LOC100357474 (Carboxylic ester hydrolase), Oryctolagus cuniculus

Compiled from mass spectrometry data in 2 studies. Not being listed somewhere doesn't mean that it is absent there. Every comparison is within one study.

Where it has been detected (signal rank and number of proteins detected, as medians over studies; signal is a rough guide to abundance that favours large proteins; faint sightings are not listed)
• liver (Oryctolagus cuniculus with Rabbit haemorrhagic disease virus) [#270 of 1200 (1 study)]
• seminal plasma [#200 of 390 (1 study)]
• liver [#360 of 1100 (1 study)]